## BRCA2 interaction partners in untreated human MDA-MB-231 breast cancer cells

MDA-MB-231 triple-negative breast cancer cells expressing FLAG-tagged BRCA2 were grown without DNA-damaging treatment. Anti-FLAG pull-downs from these cells were compared with pull-downs from parental cells. BRCA2 is a large homologous-recombination mediator that delivers RAD51 to single-stranded DNA.

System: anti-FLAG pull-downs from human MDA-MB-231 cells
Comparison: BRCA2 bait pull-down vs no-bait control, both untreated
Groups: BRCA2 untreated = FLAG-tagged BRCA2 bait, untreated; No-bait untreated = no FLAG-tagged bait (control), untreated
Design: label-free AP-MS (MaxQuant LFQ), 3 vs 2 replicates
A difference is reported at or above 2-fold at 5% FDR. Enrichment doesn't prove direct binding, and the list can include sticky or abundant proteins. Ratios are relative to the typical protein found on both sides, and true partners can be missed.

Of 603 proteins compared, 1 was enriched.

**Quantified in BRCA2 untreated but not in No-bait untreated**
BRCA2: 3/3 replicates.

The tagged bait was the one protein to pass the strict enrichment test. With only two control pull-downs, the test had limited power to call partners.